Tubulin beta chain (PF10_0084) in Plasmodium falciparum [Q7KQL5]

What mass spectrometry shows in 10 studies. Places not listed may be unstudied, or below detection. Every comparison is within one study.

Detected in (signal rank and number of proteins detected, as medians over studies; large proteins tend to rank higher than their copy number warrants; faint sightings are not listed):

* stage V gametocytes — rank 1 of 2300 (1 study)
* ookinetes — rank 3 of 1400 (1 study)
* cultured cells — rank 110 of 3500 (3 studies, 2 to 140)
* asexual blood stage (Plasmodium falciparum with Homo sapiens) — rank 170 of 5900 (1 study)
* gametocytes — rank 370 of 3300 (2 studies, 2 to 730)

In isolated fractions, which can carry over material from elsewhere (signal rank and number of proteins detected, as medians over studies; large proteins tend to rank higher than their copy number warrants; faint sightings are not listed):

* gametocytes, 45-60% sucrose fraction — rank 11 of 1700 (1 study)
* gametocytes, 35-45% sucrose fraction — rank 29 of 1700 (1 study)
* gametocytes, 25-35% sucrose fraction — rank 47 of 1600 (1 study)

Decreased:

* DPL deletion vs wild type, day 6 — Plasmodium falciparum IGP2 gametocytes in cultured human red blood cells — 1.6-fold (n=4)

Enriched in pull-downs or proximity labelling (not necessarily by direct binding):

* PF3D7_0306100-GFP pull-down vs control beads — GFP-trap pull-downs from nuclear extract of mixed-stage asexual Plasmodium falciparum 3D7 parasites — 2.3-fold (n=4)
* Pfs230-FLAG pull-down vs wild-type (untagged) pull-down — anti-FLAG pull-downs from stage V gametocytes of Plasmodium falciparum NF54/iGP2 — 2.2-fold (n=3)